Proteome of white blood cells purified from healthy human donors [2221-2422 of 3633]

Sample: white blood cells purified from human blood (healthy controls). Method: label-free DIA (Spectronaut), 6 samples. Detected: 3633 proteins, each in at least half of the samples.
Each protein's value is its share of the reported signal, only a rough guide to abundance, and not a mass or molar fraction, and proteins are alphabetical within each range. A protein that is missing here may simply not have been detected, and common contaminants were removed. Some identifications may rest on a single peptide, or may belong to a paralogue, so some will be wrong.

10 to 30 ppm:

| gene | name |
| --- | --- |
| ABHD10 | Palmitoyl-protein thioesterase ABHD10, mitochondrial |
| ACBD3 | Golgi resident protein GCP60 |
| ADAM17 | Disintegrin and metalloproteinase domain-containing protein 17 |
| AGPAT1 | 1-acyl-sn-glycerol-3-phosphate acyltransferase alpha |
| ALOX15 | Polyunsaturated fatty acid lipoxygenase ALOX15 |
| APOC3 | Apolipoprotein C-III |
| ASRGL1 | Isoaspartyl peptidase/L-asparaginase |
| CNOT1 | CCR4-NOT transcription complex subunit 1 |
| FEN1 | Flap endonuclease 1 |
| GAPVD1 | GTPase-activating protein and VPS9 domain-containing protein 1 |
| GNB4 | Guanine nucleotide-binding protein subunit beta-4 |
| GUCY1B1 | Guanylate cyclase soluble subunit beta-1 |
| HDAC1 | Histone deacetylase 1 |
| HDLBP | Vigilin |
| LRCH4 | Leucine-rich repeat and calponin homology domain-containing protein 4 |
| LZIC | Protein LZIC |
| NT5C3A | Cytosolic 5'-nucleotidase 3A |
| PLCB3 | 1-phosphatidylinositol 4,5-bisphosphate phosphodiesterase beta-3 |
| PXN | Paxillin |
| RANBP2 | E3 SUMO-protein ligase RanBP2 |
| THEMIS2 | Protein THEMIS2 |
| TMC8 | Transmembrane channel-like protein 8 |
| TRA2B | Transformer-2 protein homolog beta |
| WNK1 | Serine/threonine-protein kinase WNK1 |
| YIPF6 | Protein YIPF6 |

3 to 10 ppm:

| gene name | name |
| --- | --- |
| ABRACL | Costars family protein ABRACL |
| ACIN1 | Apoptotic chromatin condensation inducer in the nucleus |
| ADA2 | Adenosine deaminase 2 |
| ADCY6 | Adenylate cyclase type 6 |
| ADGRE3 | Adhesion G protein-coupled receptor E3 |
| AFG3L2 | Mitochondrial inner membrane m-AAA protease component AFG3L2 |
| AGPAT3 | 1-acyl-sn-glycerol-3-phosphate acyltransferase gamma |
| AMBP | Protein AMBP |
| ANKRD13A | Ankyrin repeat domain-containing protein 13A |
| AOC1 | Diamine oxidase [copper-containing] |
| APOOL | MICOS complex subunit MIC27 |
| ARF4 | ADP-ribosylation factor 4 |
| ARHGAP27 | Rho GTPase-activating protein 27 |
| ARHGEF7 | Rho guanine nucleotide exchange factor 7 |
| ARL8B | ADP-ribosylation factor-like protein 8B |
| ATG4B | Cysteine protease ATG4B |
| ATL1 | Atlastin-1 |
| ATM | Serine-protein kinase ATM |
| ATP5MJ | ATP synthase F(0) complex subunit j, mitochondrial |
| BCAP29 | B-cell receptor-associated protein 29 |
| BCL7C | B-cell CLL/lymphoma 7 protein family member C |
| C4BPA | C4b-binding protein alpha chain |
| CAD | Multifunctional protein CAD |
| CAMK2G | Calcium/calmodulin-dependent protein kinase type II subunit gamma |
| CAPRIN1 | Caprin-1 |
| CARHSP1 | Calcium-regulated heat-stable protein 1 |
| CASP4 | Caspase-4 |
| CASP8 | Caspase-8 |
| CAST | Calpastatin |
| CCDC88A | Girdin |
| CD109 | CD109 antigen |
| CD2BP2 | CD2 antigen cytoplasmic tail-binding protein 2 |
| CHCHD3 | MICOS complex subunit MIC19 |
| CHMP4B | Charged multivesicular body protein 4b |
| CHUK | Inhibitor of nuclear factor kappa-B kinase subunit alpha |
| CLCN7 | H(+)/Cl(-) exchange transporter 7 |
| CRYZ | Quinone oxidoreductase |
| CSNK1G2/CSNK1G1/CSNK1G3 | Casein kinase I isoform gamma-2 |
| CSNK2A2 | Casein kinase II subunit alpha' |
| CTPS1 | CTP synthase 1 |
| CYBC1 | Cytochrome b-245 chaperone 1 |
| DAB2 | Disabled homolog 2 |
| DAGLB | Diacylglycerol lipase-beta |
| DAZAP1 | DAZ-associated protein 1 |
| DHRS7B | Dehydrogenase/reductase SDR family member 7B |
| DHX36 | ATP-dependent DNA/RNA helicase DHX36 |
| DIP2B | Disco-interacting protein 2 homolog B |
| DLGAP4 | Disks large-associated protein 4 |
| ELOVL1 | Very long chain fatty acid elongase 1 |
| ENO2 | Gamma-enolase |
| ERN1 | Serine/threonine-protein kinase/endoribonuclease IRE1 |
| EXOC4 | Exocyst complex component 4 |
| EXOC5 | Exocyst complex component 5 |
| FAM114A2 | Protein FAM114A2 |
| FARSA | Phenylalanine--tRNA ligase alpha subunit |
| FHL3 | Four and a half LIM domains protein 3 |
| FRMD4B | FERM domain-containing protein 4B |
| GALK1 | Galactokinase |
| GAS2L1 | GAS2-like protein 1 |
| GLS | Glutaminase kidney isoform, mitochondrial |
| GMDS | GDP-mannose 4,6 dehydratase |
| GNG2 | Guanine nucleotide-binding protein G(I)/G(S)/G(O) subunit gamma-2 |
| GPSM3 | G-protein-signaling modulator 3 |
| HCCS | Holocytochrome c-type synthase |
| HERC4 | Probable E3 ubiquitin-protein ligase HERC4 |
| HIDE1 | Protein HIDE1 |
| HRG | Histidine-rich glycoprotein |
| HSD17B12 | Very-long-chain 3-oxoacyl-CoA reductase |
| HUWE1 | E3 ubiquitin-protein ligase HUWE1 |
| IGKV2-30 | Immunoglobulin kappa variable 2-30 |
| INPP4B | Inositol polyphosphate 4-phosphatase type II |
| IRAK3 | Interleukin-1 receptor-associated kinase 3 |
| IVD | Isovaleryl-CoA dehydrogenase, mitochondrial |
| KPNA4 | Importin subunit alpha-3 |
| LAMTOR5 | Ragulator complex protein LAMTOR5 |
| LARP1 | La-related protein 1 |
| LETM1 | Mitochondrial proton/calcium exchanger protein |
| LILRA5 | Leukocyte immunoglobulin-like receptor subfamily A member 5 |
| MACF1 | Microtubule-actin cross-linking factor 1, isoforms 1/2/3/4/5 |
| MAGOH | Protein mago nashi homolog |
| MAOB | Amine oxidase [flavin-containing] B |
| MFSD10 | Major facilitator superfamily domain-containing protein 10 |
| MFSD2B | Sphingosine-1-phosphate transporter MFSD2B |
| MICOS13 | MICOS complex subunit MIC13 |
| MOB2 | MOB kinase activator 2 |
| MON1B | Vacuolar fusion protein MON1 homolog B |
| MRE11 | Double-strand break repair protein MRE11 |
| MRPL11 | Large ribosomal subunit protein uL11m |
| MRPL15 | Large ribosomal subunit protein uL15m |
| MRPL19 | Large ribosomal subunit protein bL19m |
| MRPS23 | Small ribosomal subunit protein mS23 |
| MRPS34 | Small ribosomal subunit protein mS34 |
| MT-ND4 | NADH-ubiquinone oxidoreductase chain 4 |
| NASP | Nuclear autoantigenic sperm protein |
| NDUFA7 | NADH dehydrogenase [ubiquinone] 1 alpha subcomplex subunit 7 |
| NHP2 | H/ACA ribonucleoprotein complex subunit 2 |
| NRM | Nurim |
| NUDT12 | NAD-capped RNA hydrolase NUDT12 |
| NUP107 | Nuclear pore complex protein Nup107 |
| NUP155 | Nuclear pore complex protein Nup155 |
| NXF1 | Nuclear RNA export factor 1 |
| OAS2 | 2'-5'-oligoadenylate synthase 2 |
| OAS3 | 2'-5'-oligoadenylate synthase 3 |
| OGFR | Opioid growth factor receptor |
| OXER1 | Oxoeicosanoid receptor 1 |
| PAFAH1B3 | Platelet-activating factor acetylhydrolase IB subunit alpha1 |
| PARP4 | Protein mono-ADP-ribosyltransferase PARP4 |
| PARVG | Gamma-parvin |
| PCYOX1 | Prenylcysteine oxidase 1 |
| PIK3C3 | Phosphatidylinositol 3-kinase catalytic subunit type 3 |
| PLS3 | Plastin-3 |
| PLXDC2 | Plexin domain-containing protein 2 |
| PPAT | Amidophosphoribosyltransferase |
| PPIP5K2 | Inositol hexakisphosphate and diphosphoinositol-pentakisphosphate kinase 2 |
| PPP2R2D | Serine/threonine-protein phosphatase 2A 55 kDa regulatory subunit B delta isoform |
| PPP3CB | Serine/threonine-protein phosphatase 2B catalytic subunit beta isoform |
| PPP4R3A | Serine/threonine-protein phosphatase 4 regulatory subunit 3A |
| PRKCQ | Protein kinase C theta type |
| PRPF6 | Pre-mRNA-processing factor 6 |
| PRSS57 | Serine protease 57 |
| PSMC3 | 26S proteasome regulatory subunit 6A |
| PTPN11 | Tyrosine-protein phosphatase non-receptor type 11 |
| PTTG1IP | Pituitary tumor-transforming gene 1 protein-interacting protein |
| RAB11FIP3 | Rab11 family-interacting protein 3 |
| RABGAP1 | Rab GTPase-activating protein 1 |
| RAVER1 | Ribonucleoprotein PTB-binding 1 |
| RDH11 | Retinol dehydrogenase 11 |
| REEP5 | Receptor expression-enhancing protein 5 |
| RPL29 | Large ribosomal subunit protein eL29 |
| RPS29 | Small ribosomal subunit protein uS14 |
| RPS6KA5 | Ribosomal protein S6 kinase alpha-5 |
| RRBP1 | Ribosome-binding protein 1 |
| SASH3 | SAM and SH3 domain-containing protein 3 |
| SCAF4 | SR-related and CTD-associated factor 4 |
| SDC4 | Syndecan-4 |
| SEC24C | Protein transport protein Sec24C |
| SEMA4A | Semaphorin-4A |
| SERPINB2 | Plasminogen activator inhibitor 2 |
| SERPINC1 | Antithrombin-III |
| SF1 | Splicing factor 1 |
| SFXN3 | Sideroflexin-3 |
| SLC3A2 | Amino acid transporter heavy chain SLC3A2 |
| SLFN14 | Protein SLFN14 |
| SMARCC1 | SWI/SNF complex subunit SMARCC1 |
| SP100 | Nuclear autoantigen Sp-100 |
| STEAP3 | Metalloreductase STEAP3 |
| STK38L | Serine/threonine-protein kinase 38-like |
| STX12 | Syntaxin-12 |
| STX5 | Syntaxin-5 |
| SUMF2 | Inactive C-alpha-formylglycine-generating enzyme 2 |
| SUMO2 | Small ubiquitin-related modifier 2 |
| SURF1 | Surfeit locus protein 1 |
| SUSD1 | Sushi domain-containing protein 1 |
| SYVN1 | E3 ubiquitin-protein ligase synoviolin |
| TAOK1 | Serine/threonine-protein kinase TAO1 |
| TBCD | Tubulin-specific chaperone D |
| TES | Testin |
| TIA1 | Cytotoxic granule associated RNA binding protein TIA1 |
| TIMP2 | Metalloproteinase inhibitor 2 |
| TMED1 | Transmembrane emp24 domain-containing protein 1 |
| TMEM109 | Voltage-gated monoatomic cation channel TMEM109 |
| TMEM245 | Transmembrane protein 245 |
| TMEM50A | Transmembrane protein 50A |
| TOM1L2 | TOM1-like protein 2 |
| TP53I3 | Quinone oxidoreductase PIG3 |
| TRAPPC5 | Trafficking protein particle complex subunit 5 |
| TSG101 | Tumor susceptibility gene 101 protein |
| TTC14 | Tetratricopeptide repeat protein 14 |
| TUBG1 | Tubulin gamma-1 chain |
| U2SURP | U2 snRNP-associated SURP motif-containing protein |
| UBA3 | NEDD8-activating enzyme E1 catalytic subunit |
| UBE2J1 | Ubiquitin-conjugating enzyme E2 J1 |
| VPS37C | Vacuolar protein sorting-associated protein 37C |
| VPS51 | Vacuolar protein sorting-associated protein 51 homolog |
| WDR5 | WD repeat-containing protein 5 |
| ZFPL1 | Zinc finger protein-like 1 |
| ZZEF1 | Zinc finger ZZ-type and EF-hand domain-containing protein 1 |